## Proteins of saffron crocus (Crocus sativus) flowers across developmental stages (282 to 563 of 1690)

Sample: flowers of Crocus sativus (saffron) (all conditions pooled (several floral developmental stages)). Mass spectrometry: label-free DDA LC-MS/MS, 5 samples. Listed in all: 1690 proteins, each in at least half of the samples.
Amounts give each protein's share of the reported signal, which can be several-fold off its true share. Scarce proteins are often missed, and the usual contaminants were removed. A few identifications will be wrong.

Rank	Gene name	Accession	Protein	Matched species	Share (ppm)	Detected in
282	LOC103718527	A0A8B9ASX0	Phospholipase D	Phoenix dactylifera	690	5/5
283	RPS24B	A0A2I0W198	40S ribosomal protein S24	Dendrobium catenatum	690	5/5
284	LOC103697013	A0A8B7BI21	Alpha-1,4 glucan phosphorylase	Phoenix dactylifera	680	5/5
285	LOC103704650	A0A8B7BVK5	Outer envelope pore protein 16-2, chloroplastic-like	Phoenix dactylifera	680	4/5
286	At5g14590	Q8LPJ5	Isocitrate dehydrogenase [NADP], chloroplastic/mitochondrial	Arabidopsis thaliana	680	5/5
287	LOC103695971	A0A8B7BFV6	NADH dehydrogenase [ubiquinone] iron-sulfur protein 1, mitochondrial	Phoenix dactylifera	680	5/5
288	LOC103696006	A0A8B7BG49	5-methyltetrahydropteroyltriglutamate--homocysteine S-methyltransferase	Phoenix dactylifera	680	5/5
289	B34	A0A2I0WFF3	Histone H3	Dendrobium catenatum	680	5/5
290	RPP0A	O04204	Large ribosomal subunit protein uL10z	Arabidopsis thaliana	680	5/5
291	ASP5	P46248	Aspartate aminotransferase, chloroplastic	Arabidopsis thaliana	670	5/5
292	A0A2I2MQ31	A0A2I2MQ31	Heat shock family 90 protein	Lilium formosanum	670	5/5
293	PGM1	A0A2I0WR95	phosphoglucomutase (alpha-D-glucose-1,6-bisphosphate-dependent)	Dendrobium catenatum	650	5/5
294	ExoI	Q6UY81	Exo-beta-glucanase	Lilium longiflorum	650	5/5
295	A4U43_C06F10720	A0A5P1EL83	Ras-related protein RABA1f	Asparagus officinalis	650	5/5
296	MA16_Dca006515	A0A2I0XGR7	Elongation factor 2	Dendrobium catenatum	640	5/5
297	A4U43_C09F10980	A0A5P1E799	Serine hydroxymethyltransferase	Asparagus officinalis	640	5/5
298	MA16_Dca010545	A0A2I0XF37	Phosphoglycerate kinase	Dendrobium catenatum	640	5/5
299	RPL7A	A0A2I0WSU8	60S ribosomal protein L7a	Dendrobium catenatum	630	5/5
300	LOC103708800	A0A8B7C5A7	26S proteasome regulatory subunit 8 homolog A-like	Phoenix dactylifera	630	5/5
301	A4U43_C03F20610	A0A5P1FDH6	60S ribosomal protein L37a	Asparagus officinalis	620	5/5
302	RPL6B	Q9C9C6	Large ribosomal subunit protein eL6y	Arabidopsis thaliana	620	5/5
303	CRT2	Q38858	Calreticulin-2	Arabidopsis thaliana	620	5/5
304	RPL36B	A0A2I0X370	60S ribosomal protein L36	Dendrobium catenatum	610	5/5
305	PPCC	A0A2I0VXY6	phosphoenolpyruvate carboxylase	Dendrobium catenatum	610	5/5
306	KAT1	A0A2I0WII8	3-ketoacyl-CoA thiolase 1, peroxisomal	Dendrobium catenatum	610	5/5
307	A4U43_C01F7020	A0A5P1FP55	Uncharacterized protein	Asparagus officinalis	600	5/5
308	LOC103707612	A0A8B7C2L8	Glycine-rich RNA-binding protein GRP1A-like	Phoenix dactylifera	600	5/5
309	LOC103702167	A0A8B7BPG6	Proteasome subunit alpha type	Phoenix dactylifera	600	5/5
310	LOC103722697	A0A8B7D2S5	T-complex protein 1 subunit delta	Phoenix dactylifera	590	5/5
311	TUBB1	Q43594	Tubulin beta-1 chain	Oryza sativa	590	5/5
312	RPS8	A0A2I0WPJ7	40S ribosomal protein S8	Dendrobium catenatum	590	5/5
313	A4U43_C05F32100	A0A5P1F0F1	Cytochrome c domain-containing protein	Asparagus officinalis	590	4/5
314	P93805	P93805	Phosphoglucomutase, cytoplasmic 2	Zea mays	580	5/5
315	BIP5	Q6Z058	Heat shock 70 kDa protein BIP5	Oryza sativa	570	5/5
316	OsI_17385	Q01K11	Gamma-aminobutyrate transaminase 1, mitochondrial	Oryza sativa	570	5/5
317	TUFA	A0A2I0WSQ5	Elongation factor Tu	Dendrobium catenatum	570	5/5
318	LOC103721255	A0A8B8ZWH4	Glyceraldehyde-3-phosphate dehydrogenase	Phoenix dactylifera	570	5/5
319	LOC103704022	A0A8B7BU24	60S ribosomal protein L32-1-like	Phoenix dactylifera	560	5/5
320	A0A7S9VME9	A0A7S9VME9	Elongation factor 1 beta	Iris germanica	560	5/5
321	CML7	A0A2I0WRN7	Putative calcium-binding protein CML7	Dendrobium catenatum	560	5/5
322	A4U43_C03F16120	A0A5P1FFN8	S5 DRBM domain-containing protein	Asparagus officinalis	560	5/5
323	ADH1	A0A2I0WAV3	Alcohol dehydrogenase 1	Dendrobium catenatum	550	5/5
324	LOC103723695	A0A8B7D4X7	Chaperonin CPN60-2, mitochondrial-like	Phoenix dactylifera	550	5/5
325	LECCVA2	Q9FV99	Mannose-specific lectin 2	Crocus sativus	550	5/5
326	ACT	G3GC07	Actin	Gladiolus hybrid	550	5/5
327	LOC120104522	A0A8B8ZCC5	40S ribosomal protein S2-3-like	Phoenix dactylifera	540	5/5
328	PDX11	O80448	Pyridoxal 5'-phosphate synthase subunit PDX1.1	Arabidopsis thaliana	540	5/5
329	LOC103708404	A0A8B7C4D8	Protein disulfide-isomerase	Phoenix dactylifera	530	5/5
330	LOC103713403	A0A8B8ZLR9	phosphopyruvate hydratase	Phoenix dactylifera	530	5/5
331	TUFB1	A0A2I0XGH0	Elongation factor Tu	Dendrobium catenatum	530	5/5
332	LOC103707830	A0A8B7C3D0	dihydrolipoyllysine-residue succinyltransferase	Phoenix dactylifera	530	5/5
333	A4U43_C05F5100	A0A5P1EQH8	Peptidase M24 domain-containing protein	Asparagus officinalis	530	5/5
334	A4U43_C06F1330	A0A5P1EIR6	40S ribosomal protein S11 N-terminal domain-containing protein	Asparagus officinalis	530	5/5
335	MA16_Dca000001	A0A2I0XGJ1	Histone H2A	Dendrobium catenatum	520	5/5
336	LOC103716426	A0A8B7CN69	T-complex protein 1 subunit epsilon	Phoenix dactylifera	520	5/5
337	A4U43_UnF10120	A0A1R3L5I4	CBS domain-containing protein	Asparagus officinalis	520	5/5
338	RPL27AC	A0A2I0VKE3	60S ribosomal protein L27a-3	Dendrobium catenatum	510	5/5
339	CPN60B2	Q9LJE4	Chaperonin 60 subunit beta 2, chloroplastic	Arabidopsis thaliana	510	5/5
340	A4U43_C02F910	A0A5P1FJY1	Delta-1-pyrroline-5-carboxylate synthase	Asparagus officinalis	510	4/5
341	RPL35AC	A0A2I0VX73	60S ribosomal protein L35a-3	Dendrobium catenatum	510	5/5
342	RH56	A0A2I0W1I7	DEAD-box ATP-dependent RNA helicase 56	Dendrobium catenatum	500	5/5
343	A4U43_C04F17550	A0A5P1F1N5	UMP-CMP kinase	Asparagus officinalis	500	5/5
344	A4U43_C05F30130	A0A5P1F0Z3	Vesicle-fusing ATPase	Asparagus officinalis	500	5/5
345	A4U43_C07F6040	A0A5P1EEZ2	40S ribosomal protein S7	Asparagus officinalis	500	5/5
346	A4U43_C10F2110	A0A5P1DZY7	Catalase	Asparagus officinalis	490	5/5
347	ALDH12A1	A0A5K1KAX4	Aldehyde dehydrogenase	Crocus sativus	490	5/5
348	LOC103706618	A0A8B7C0D0	Succinate--CoA ligase	Phoenix dactylifera	490	5/5
349	LOC103707932	A0A8B7C3D9	fumarate hydratase	Phoenix dactylifera	490	4/5
350	MA16_Dca010316	A0A2I0W3F9	Pyruvate kinase	Dendrobium catenatum	490	5/5
351	YchF1	Q9SA73	Obg-like ATPase 1	Arabidopsis thaliana	490	5/5
352	A4U43_UnF460	A0A1R3L7Q7	Citrate synthase	Asparagus officinalis	490	5/5
353	A4U43_C02F8770	A0A5P1FH43	Glutaredoxin-dependent peroxiredoxin	Asparagus officinalis	490	5/5
354	A4U43_C03F20020	A0A5P1FBI9	Thioredoxin domain-containing protein	Asparagus officinalis	490	5/5
355	RPS4D	A0A2I0VS91	40S ribosomal protein S4	Dendrobium catenatum	490	5/5
356	A4U43_C06F7950	A0A5P1EKD2	ATP synthase subunit d, mitochondrial	Asparagus officinalis	480	5/5
357	LOC103718056	A0A8B7CRN7	E1 ubiquitin-activating enzyme	Phoenix dactylifera	480	5/5
358	A4U43_C05F5430	A0A5P1ET91	Elongation factor 1-alpha	Asparagus officinalis	480	5/5
359	ACO1	Q42560	Aconitate hydratase 1	Arabidopsis thaliana	480	5/5
360	A4U43_C07F38610	A0A5P1EI86	BHLH domain-containing protein	Asparagus officinalis	480	5/5
361	LOC103701249	A0A8B7BMA7	40S ribosomal protein S10-1-like	Phoenix dactylifera	480	5/5
362	A4U43_C02F6470	A0A5P1FH52	Protein disulfide-isomerase	Asparagus officinalis	480	5/5
363	PGK3	Q9SAJ4	Phosphoglycerate kinase 3, cytosolic	Arabidopsis thaliana	470	5/5
364	A4U43_C10F1440	A0A5P1E1K4	Ribosomal protein L6 alpha-beta domain-containing protein	Asparagus officinalis	470	5/5
365	A4U43_C07F20800	A0A5P1EDP5	Uncharacterized protein	Asparagus officinalis	470	5/5
366	LOC103709523	A0A8B7C782	UDP-glucose 4-epimerase	Phoenix dactylifera	470	5/5
367	LOC103723350	A0A8B7D3M8	Glutamine synthetase	Phoenix dactylifera	460	5/5
368	LOC103714941	A0A8B7CJS1	S-adenosylmethionine synthase	Phoenix dactylifera	460	4/5
369	LOC103712256	A0A8B7MVC8	Isocitrate dehydrogenase	Phoenix dactylifera	450	5/5
370	A0A173G8U6	A0A173G8U6	Catalase	Lilium sargentiae	450	4/5
371	At3g13860	Q93ZM7	Chaperonin CPN60-like 2, mitochondrial	Arabidopsis thaliana	450	5/5
372	PBB2	Q7DLS1	Proteasome subunit beta type-7-B	Arabidopsis thaliana	450	5/5
373	LOC120107145	A0A8B8ZY68	Tubulin alpha chain	Phoenix dactylifera	450	4/5
374	A4U43_C05F32590	A0A5P1EYR3	PABP	Asparagus officinalis	450	5/5
375	RPS26A	A0A2I0VM77	40S ribosomal protein S26	Dendrobium catenatum	440	5/5
376	TUBB8	Q76FS2	Tubulin beta-8 chain	Oryza sativa	440	4/5
377	LOC103713837	A0A8B7CH36	40S ribosomal protein S12	Phoenix dactylifera	440	5/5
378	HSP90-2	P55737	Heat shock protein 90-2	Arabidopsis thaliana	440	5/5
379	A4U43_C05F26830	A0A5P1EUW7	Tr-type G domain-containing protein	Asparagus officinalis	440	5/5
380	COX2	P00412	Cytochrome c oxidase subunit 2	Zea mays	440	4/5
381	A4U43_C05F32910	A0A5P1F0N7	Proteasome subunit beta	Asparagus officinalis	440	5/5
382	VP	A0A2D1PH04	H(+)-exporting diphosphatase	Iris lactea	430	4/5
383	MA16_Dca011809	A0A2I0XD80	Succinate--CoA ligase	Dendrobium catenatum	430	5/5
384	A4U43_C04F21850	A0A5P1F7G8	Aconitate hydratase	Asparagus officinalis	430	5/5
385	RPL13AA	Q9SFU1	Large ribosomal subunit protein uL13z	Arabidopsis thaliana	430	5/5
386	A4U43_C04F10050	A0A5P1F541	Methyltransferase	Asparagus officinalis	420	4/5
387	UXS2	Q9LZI2	UDP-glucuronic acid decarboxylase 2	Arabidopsis thaliana	420	5/5
388	A4U43_C04F12940	A0A5P1F591	E2F/DP family winged-helix DNA-binding domain-containing protein	Asparagus officinalis	420	5/5
389	A4U43_UnF340	A0A1R3L7S4	Alpha-1,4 glucan phosphorylase	Asparagus officinalis	420	5/5
390	TUBB6	P29514	Tubulin beta-6 chain	Arabidopsis thaliana	420	5/5
391	LOC103704066	A0A8B7BU71	Alpha-1,4 glucan phosphorylase	Phoenix dactylifera	420	5/5
392	MA16_Dca024081	A0A2I0VQU9	Malate dehydrogenase	Dendrobium catenatum	420	5/5
393	A4U43_UnF3610	A0A1R3L755	4-hydroxy-4-methyl-2-oxoglutarate aldolase	Asparagus officinalis	420	5/5
394	LOC103711211	A0A8B7CB03	Mitochondrial-processing peptidase subunit alpha-like isoform X1	Phoenix dactylifera	410	4/5
395	Os11g0104900	Q2RBN7	Clathrin heavy chain 1	Oryza sativa	410	5/5
396	MA16_Dca021452	A0A2I0WZ48	Universal stress protein A-like protein	Dendrobium catenatum	410	5/5
397	METK5	A0A2I0VJ61	S-adenosylmethionine synthase	Dendrobium catenatum	410	5/5
398	ACO2	Q94A28	Aconitate hydratase 2, mitochondrial	Arabidopsis thaliana	410	5/5
399	CYP71A22	Q9STL1	Cytochrome P450 71A22	Arabidopsis thaliana	410	4/5
400	RPL4A	A0A2I0W3G2	60S ribosomal protein L4-1	Dendrobium catenatum	410	5/5
401	A4U43_C07F24900	A0A5P1EJW8	Cytochrome c oxidase subunit	Asparagus officinalis	410	5/5
402	LOC103722429	A0A8B7D1Q4	D-3-phosphoglycerate dehydrogenase	Phoenix dactylifera	410	5/5
403	A4U43_C07F37840	A0A5P1EL47	SUI1 domain-containing protein	Asparagus officinalis	400	5/5
404	A4U43_C04F19190	A0A5P1F2M7	Proteasome subunit beta	Asparagus officinalis	400	5/5
405	LOC120110446	A0A8B9A6N3	Nucleosome assembly protein 11-like	Phoenix dactylifera	400	5/5
406	COX5B-2	A0A2I0VG26	Cytochrome c oxidase subunit 5b-2, mitochondrial	Dendrobium catenatum	400	5/5
407	A4U43_C04F12590	A0A5P1F0B3	ATP synthase F1 complex delta/epsilon subunit N-terminal domain-containing protein	Asparagus officinalis	400	5/5
408	LOC103701470	A0A8B7BMU0	V-type proton ATPase catalytic subunit A	Phoenix dactylifera	400	5/5
409	LOC103702207	A0A8B9A7R9	Uncharacterized protein LOC103702207	Phoenix dactylifera	400	4/5
410	ADK-B	A0A2I0WAM5	adenylate kinase	Dendrobium catenatum	400	5/5
411	A4U43_C02F21380	A0A5P1FK48	Uncharacterized protein	Asparagus officinalis	400	4/5
412	At1g30230	P48006	Elongation factor 1-delta 1	Arabidopsis thaliana	400	5/5
413	A4U43_C09F200	A0A5P1E7F0	HMA domain-containing protein	Asparagus officinalis	390	5/5
414	LOC120112119	A0A8B9ATK3	40S ribosomal protein S25	Phoenix dactylifera	390	5/5
415	LOC103721781	A0A8B7D099	60S ribosomal protein L14-1	Phoenix dactylifera	390	5/5
416	TUBB2	A0A2I0VTM9	Tubulin beta chain	Dendrobium catenatum	390	5/5
417	A4U43_C10F4420	A0A5P1E134	dihydrolipoyllysine-residue succinyltransferase	Asparagus officinalis	390	5/5
418	A4U43_C05F28330	A0A5P1EZF2	glutamate synthase (NADH)	Asparagus officinalis	390	5/5
419	LOC103718504	A0A8B9AE85	Pyrophosphate--fructose 6-phosphate 1-phosphotransferase subunit beta	Phoenix dactylifera	390	5/5
420	A4U43_C05F30530	A0A5P1EVR5	ADP/ATP translocase	Asparagus officinalis	390	5/5
421	A4U43_C03F10120	A0A5P1F8Y2	40S ribosomal protein S28	Asparagus officinalis	380	5/5
422	A4U43_C01F32040	A0A5P1FTQ8	Uncharacterized protein	Asparagus officinalis	380	5/5
423	LOC120108967	A0A8B8ZWE8	ADP-ribosylation factor	Phoenix dactylifera	380	5/5
424	VHA-D	A0A2I0V8L6	V-type proton ATPase subunit D	Dendrobium catenatum	380	5/5
425	MA16_Dca016733	A0A2I0VJK0	transketolase	Dendrobium catenatum	380	5/5
426	A4U43_C04F26070	A0A5P1F3R7	CRAL-TRIO domain-containing protein	Asparagus officinalis	380	5/5
427	MA16_Dca025490	A0A2I0VCW3	Aspartate aminotransferase	Dendrobium catenatum	380	5/5
428	PAC2	F4JJE5	Putative proteasome subunit alpha type-4-B	Arabidopsis thaliana	380	5/5
429	Os02g0220600	Q9ZRI7	Elongation factor 1-gamma 1	Oryza sativa	380	5/5
430	A4U43_C05F16960	A0A5P1ESD9	phosphoserine transaminase	Asparagus officinalis	380	5/5
431	CSA	A0A2I0WDE2	Glutathione peroxidase	Dendrobium catenatum	380	5/5
432	CBR1	A0A2I0VU39	NADH-cytochrome b5 reductase	Dendrobium catenatum	380	4/5
433	A4U43_C10F4360	A0A5P1E2D0	Clp R domain-containing protein	Asparagus officinalis	380	5/5
434	LOC103714272	A0A8B7CII8	thioredoxin-dependent peroxiredoxin	Phoenix dactylifera	370	5/5
435	LOC103722283	A0A8B9AM43	40S ribosomal protein S4	Phoenix dactylifera	370	5/5
436	RPN1A	A0A2I0X6A4	26S proteasome non-ATPase regulatory subunit 2 homolog	Dendrobium catenatum	370	5/5
437	A0A0A0YLV4	A0A0A0YLV4	Fructose-bisphosphate aldolase	Gardenia jasminoides	370	5/5
438	LOC103720219	A0A8B7CX42	Glycine cleavage system P protein	Phoenix dactylifera	370	5/5
439	CRT1	O04151	Calreticulin-1	Arabidopsis thaliana	360	5/5
440	LOC103706844	A0A8B7C0Q6	Glutaredoxin-dependent peroxiredoxin	Phoenix dactylifera	360	5/5
441	A4U43_C10F10460	A0A5P1E1U6	Methanethiol oxidase	Asparagus officinalis	360	5/5
442	A4U43_C03F16100	A0A5P1FAH3	Cytochrome b-c1 complex subunit 7	Asparagus officinalis	360	4/5
443	At5g51830	Q9FLH8	Probable fructokinase-7	Arabidopsis thaliana	360	5/5
444	LOC120111002	A0A8B9ABR9	Methyltransferase	Phoenix dactylifera	360	5/5
445	LOC103715039	A0A8B7CK89	14-3-3-like protein	Phoenix dactylifera	360	5/5
446	LOC103707011	A0A8B8J4L0	RuBisCO large subunit-binding protein subunit alpha-like	Phoenix dactylifera	360	5/5
447	PAL	A0A411MRK4	Phenylalanine ammonia-lyase	Crocus sativus	360	5/5
448	LOC103708466	A0A8B7C4K5	Heat shock 70 kDa protein, mitochondrial	Phoenix dactylifera	360	5/5
449	LOC103695725	A0A8B7BF67	Glutathione peroxidase	Phoenix dactylifera	360	5/5
450	PHB3	A0A411DES2	Prohibitin	Lilium pumilum	360	5/5
451	A4U43_C01F11180	A0A5P1FNR6	glutathione transferase	Asparagus officinalis	360	5/5
452	LOC103706610	A0A8B7C0A3	Universal stress protein PHOS32-like isoform X1	Phoenix dactylifera	360	4/5
453	A4U43_C06F1660	A0A5P1EIR8	Aminomethyltransferase	Asparagus officinalis	360	5/5
454	A4U43_C06F12840	A0A5P1ELS1	Uncharacterized protein	Asparagus officinalis	360	4/5
455	UGD2	B7F958	UDP-glucose 6-dehydrogenase 2	Oryza sativa	350	4/5
456	LOC103714459	A0A8B7CIJ8	Succinate dehydrogenase [ubiquinone] iron-sulfur subunit, mitochondrial	Phoenix dactylifera	350	5/5
457	LOC103713716	A0A8B7CGU7	Proliferating cell nuclear antigen	Phoenix dactylifera	350	5/5
458	LOC103714167	A0A8B7CIC0	UDP-glucose 4-epimerase	Phoenix dactylifera	350	5/5
459	CML7	Q84VG0	Probable calcium-binding protein CML7	Oryza sativa	350	5/5
460	LOC103712762	A0A8B7CF30	Serine/threonine-protein phosphatase 2A 65 kDa regulatory subunit A beta isoform	Phoenix dactylifera	350	5/5
461	PDIL2-3	A0A2I0XAP9	Protein disulfide isomerase-like 2-3	Dendrobium catenatum	350	4/5
462	F3H	A0A411MRE7	Flavonone 3 hydroxylase	Crocus sativus	350	4/5
463	A0A3G1GZP7	A0A3G1GZP7	Aldehyde dehydrogenase	Crocus sativus	340	5/5
464	CCT1	P28769	T-complex protein 1 subunit alpha	Arabidopsis thaliana	340	5/5
465	RPL31A	Q9SLL7	Large ribosomal subunit protein eL31z	Arabidopsis thaliana	340	5/5
466	A4U43_C05F17620	A0A5P1EXQ8	Cytosol aminopeptidase domain-containing protein	Asparagus officinalis	340	5/5
467	LOC103696354	A0A8B7BGE7	Ankyrin repeat domain-containing protein 2A-like isoform X2	Phoenix dactylifera	340	5/5
468	H9BFH2	H9BFH2	Chalcone synthase	Narcissus pseudonarcissus	340	4/5
469	ALAAT2	A0A2I0XGW7	alanine transaminase	Dendrobium catenatum	340	5/5
470	CDC48E	Q9LZF6	Cell division control protein 48 homolog E	Arabidopsis thaliana	340	5/5
471	Os12g0623900	Q2QLY5	5-methyltetrahydropteroyltriglutamate--homocysteine methyltransferase 1	Oryza sativa	340	5/5
472	LOC103705506	A0A8B7BXJ5	Polcalcin Phl p 7-like	Phoenix dactylifera	340	5/5
473	LOC103707984	A0A8B7C3P5	Villin-2-like	Phoenix dactylifera	330	5/5
474	A4U43_C10F17600	A0A5P1E6S9	60S ribosomal protein L13	Asparagus officinalis	330	5/5
475	PAF1	A0A2I0WP78	Proteasome subunit alpha type	Dendrobium catenatum	330	5/5
476	MA16_Dca013169	A0A2I0WR16	phosphoglycerate mutase (2,3-diphosphoglycerate-independent)	Dendrobium catenatum	330	5/5
477	A4U43_C03F7160	A0A5P1F8S2	Phosphotransferase	Asparagus officinalis	330	4/5
478	ACLA-2	Q2QZ86	ATP-citrate synthase alpha chain protein 2	Oryza sativa	330	5/5
479	LOC103719035	A0A8B7CTW9	Pyruvate dehydrogenase E1 component subunit alpha	Phoenix dactylifera	320	4/5
480	LOC103720655	A0A8B7CXH1	ATP citrate synthase	Phoenix dactylifera	320	5/5
481	A4U43_C07F33760	A0A5P1EGS7	Uncharacterized protein	Asparagus officinalis	320	5/5
482	LOC103714806	A0A8B8ZFD2	proline--tRNA ligase	Phoenix dactylifera	320	5/5
483	LOC103703756	A0A8B7BT76	Uncharacterized protein At2g34160-like isoform X1	Phoenix dactylifera	320	5/5
484	LOC103717735	A0A8B7CQT2	Pectate lyase	Phoenix dactylifera	320	5/5
485	LOC103702312	A0A8B7BPS4	20 kDa chaperonin, chloroplastic-like	Phoenix dactylifera	320	5/5
486	LOC103695947	A0A8B7BG15	Dynamin-related protein 1C	Phoenix dactylifera	320	4/5
487	A4U43_C09F14070	A0A5P1EAI4	Peptidyl-prolyl cis-trans isomerase	Asparagus officinalis	320	5/5
488	SHM1	Q9SZJ5	Serine hydroxymethyltransferase 1, mitochondrial	Arabidopsis thaliana	320	4/5
489	LOC103720083	A0A8B7CWE9	Histone H2A	Phoenix dactylifera	310	4/5
490	pds	Q84XU1	Phytoene dehydrogenase	Crocus sativus	310	4/5
491	FRK1	A2WXV8	Fructokinase-1	Oryza sativa	310	5/5
492	A4U43_C03F32190	A0A5P1FEK3	40S ribosomal protein S3a	Asparagus officinalis	310	5/5
493	RABE1A	A0A2I0X8S2	Ras-related protein RABE1a	Dendrobium catenatum	310	5/5
494	A4U43_C02F19440	A0A5P1FP82	Gamma carbonic anhydrase 1, mitochondrial	Asparagus officinalis	310	5/5
495	A4U43_C10F16240	A0A5P1E370	Glutathione peroxidase	Asparagus officinalis	310	5/5
496	A4U43_C02F8450	A0A5P1FIS4	HMA domain-containing protein	Asparagus officinalis	310	4/5
497	PKP3	Q93Z53	Plastidial pyruvate kinase 3, chloroplastic	Arabidopsis thaliana	310	5/5
498	PDIL1-4	Q67IX6	Protein disulfide isomerase-like 1-4	Oryza sativa	300	5/5
499	RPS20A	P49200	Small ribosomal subunit protein uS10z/uS10x	Arabidopsis thaliana	300	5/5
500	THFS	Q9SPK5	Formate--tetrahydrofolate ligase	Arabidopsis thaliana	300	5/5
501	LOC103715083	A0A8B7CJY1	Translationally-controlled tumor protein homolog isoform X1	Phoenix dactylifera	300	5/5
502	NAD7	P93306	NADH dehydrogenase [ubiquinone] iron-sulfur protein 2	Arabidopsis thaliana	300	4/5
503	LOC120105896	A0A8B8ZK70	26S proteasome non-ATPase regulatory subunit 4 homolog	Phoenix dactylifera	300	5/5
504	MA16_Dca005168	A0A2I0VLG1	Serine hydroxymethyltransferase	Dendrobium catenatum	300	5/5
505	A4U43_C06F1230	A0A5P1EJ92	MGS-like domain-containing protein	Asparagus officinalis	300	4/5
506	A4U43_C07F33900	A0A5P1EGX3	ubiquitinyl hydrolase 1	Asparagus officinalis	300	5/5
507	HSP83A	A0A2I0XI08	Heat shock protein 83	Dendrobium catenatum	300	5/5
508	LOC103696723	A0A8B7BH48	Fumarylacetoacetase	Phoenix dactylifera	300	5/5
509	Os03g0743400	Q84MP7	Probable histone H2A variant 3	Oryza sativa	290	5/5
510	A4U43_C10F7790	A0A5P1E334	Ribosomal protein L15	Asparagus officinalis	290	5/5
511	XTH	A0A6G7SF05	Xyloglucan endotransglucosylase/hydrolase	Lilium tsingtauense	290	5/5
512	PED1	Q56WD9	3-ketoacyl-CoA thiolase 2, peroxisomal	Arabidopsis thaliana	290	5/5
513	A4U43_C07F16660	A0A5P1ECP1	Xylose isomerase	Asparagus officinalis	290	5/5
514	LOC108511217	A0A8B7MTH2	40S ribosomal protein S29	Phoenix dactylifera	290	5/5
515	RPL39	A0A2I0VW49	60S ribosomal protein L39	Dendrobium catenatum	290	5/5
516	A4U43_C04F33890	A0A5P1F5J7	Cytochrome b5 heme-binding domain-containing protein	Asparagus officinalis	290	5/5
517	SCP2	Q9FMN0	Sterol carrier protein 2	Arabidopsis thaliana	290	5/5
518	LOC113463239	A0A8B8ZCW2	Alcohol dehydrogenase 1-like	Phoenix dactylifera	290	5/5
519	UAM3	A0A2I0W2P2	UDP-arabinopyranose mutase	Dendrobium catenatum	290	5/5
520	A4U43_C06F6450	A0A5P1EK05	NmrA-like domain-containing protein	Asparagus officinalis	280	5/5
521	A4U43_C04F27470	A0A5P1F8Z1	Methyltransferase	Asparagus officinalis	280	4/5
522	A4U43_C03F23710	A0A5P1FDF1	RRM domain-containing protein	Asparagus officinalis	280	5/5
523	At5g59870	Q9FJE8	Probable histone H2A.7	Arabidopsis thaliana	280	5/5
524	A4U43_C06F3930	A0A5P1EJD2	Proteasome subunit alpha type	Asparagus officinalis	280	5/5
525	A4U43_C01F15190	A0A5P1FQB0	NAD(P)-binding domain-containing protein	Asparagus officinalis	280	4/5
526	PMDH2	Q9ZP05	Malate dehydrogenase 2, peroxisomal	Arabidopsis thaliana	280	5/5
527	LOC103723098	A0A8B7MWY2	Ribonuclease	Phoenix dactylifera	280	5/5
528	A4U43_C10F16390	A0A5P1E3N1	Cytochrome b5 heme-binding domain-containing protein	Asparagus officinalis	280	5/5
529	DHAR3	A0A2I0VLN6	Glutathione S-transferase DHAR3, chloroplastic	Dendrobium catenatum	280	5/5
530	LOC103696074	A0A8B7BFW3	Peroxisomal fatty acid beta-oxidation multifunctional protein-like	Phoenix dactylifera	280	5/5
531	LcyB2a	D2IFC2	Chromoplast-specific lycopene beta cyclase	Crocus sativus	270	5/5
532	RPS16B	Q9M8X9	Small ribosomal subunit protein uS9y	Arabidopsis thaliana	270	5/5
533	WIN2	Q8RXV3	Probable protein phosphatase 2C 59	Arabidopsis thaliana	270	5/5
534	LOC103714475	A0A8B7CIL7	NADH dehydrogenase [ubiquinone] flavoprotein 1, mitochondrial	Phoenix dactylifera	270	5/5
535	A4U43_C07F31430	A0A5P1EG89	inorganic diphosphatase	Asparagus officinalis	270	5/5
536	LOC103715133	A0A8B7CK70	60S ribosomal protein L35a-1-like	Phoenix dactylifera	270	5/5
537	LOC103713660	A0A8B8J8N8	cysteine desulfurase	Phoenix dactylifera	270	5/5
538	LOC103703525	A0A8B7BSV2	60S ribosomal protein L9-like	Phoenix dactylifera	270	5/5
539	A4U43_C07F32480	A0A5P1EGP0	DUF3700 domain-containing protein	Asparagus officinalis	260	5/5
540	A4U43_C03F15990	A0A5P1FDA6	Costars domain-containing protein	Asparagus officinalis	260	5/5
541	LOC103723776	A0A8B7D4Q0	transketolase	Phoenix dactylifera	260	5/5
542	LOC103720150	A0A8B7CWM1	Protein ROOT HAIR DEFECTIVE 3 homolog	Phoenix dactylifera	260	5/5
543	LOC103696615	A0A8B7BGY5	Bifunctional dTDP-4-dehydrorhamnose 3,5-epimerase/dTDP-4-dehydrorhamnose reductase-like	Phoenix dactylifera	260	5/5
544	A4U43_C10F3180	A0A5P1E3C7	26S proteasome non-ATPase regulatory subunit RPN1 C-terminal domain-containing protein	Asparagus officinalis	260	5/5
545	A0A2I2MQ30	A0A2I2MQ30	Heat shock family 70 protein 3	Lilium formosanum	260	5/5
546	SAM2	P93438	S-adenosylmethionine synthase 2	Oryza sativa	260	5/5
547	CDC48A	P54609	Cell division control protein 48 homolog A	Arabidopsis thaliana	260	5/5
548	LOC103709011	A0A8B7C5T7	Calmodulin-interacting protein 111-like isoform X2	Phoenix dactylifera	260	5/5
549	LOC103720470	A0A8B7CXE0	L-ascorbate peroxidase	Phoenix dactylifera	260	5/5
550	A4U43_C05F29760	A0A5P1EX78	Clp R domain-containing protein	Asparagus officinalis	260	5/5
551	LOC103703557	A0A8B9AAC7	Electron transfer flavoprotein subunit beta	Phoenix dactylifera	260	5/5
552	UGPA	A0A2I0WKD1	UTP--glucose-1-phosphate uridylyltransferase	Dendrobium catenatum	250	5/5
553	MA16_Dca009161	A0A2I0VR00	Coatomer subunit gamma	Dendrobium catenatum	250	5/5
554	LPD1	A8MS68	Dihydrolipoyl dehydrogenase 1, chloroplastic	Arabidopsis thaliana	250	5/5
555	LOC120103801	A0A8B9A6C9	Protein disulfide-isomerase	Phoenix dactylifera	250	5/5
556	LOC103721904	A0A8B9AQE2	Calcium-transporting ATPase 1, endoplasmic reticulum-type-like	Phoenix dactylifera	250	5/5
557	A4U43_C04F34590	A0A5P1F7L2	Alpha-galactosidase	Asparagus officinalis	250	5/5
558	LOC103723314	A0A8B7D3J4	Glucose-6-phosphate 1-dehydrogenase	Phoenix dactylifera	250	5/5
559	SAR1A	A0A2I0WB63	GTP-binding protein SAR1A	Dendrobium catenatum	250	5/5
560	LOC103717460	A0A8B7CQX2	60S ribosomal protein L7a	Phoenix dactylifera	250	5/5
561	METK4	Q9LUT2	S-adenosylmethionine synthase 4	Arabidopsis thaliana	250	4/5
562	A4U43_C07F16720	A0A5P1EHP7	V-type proton ATPase catalytic subunit A	Asparagus officinalis	250	5/5
563	A4U43_C01F7800	A0A5P1FMX4	Chaperonin CPN60-2, mitochondrial	Asparagus officinalis	250	5/5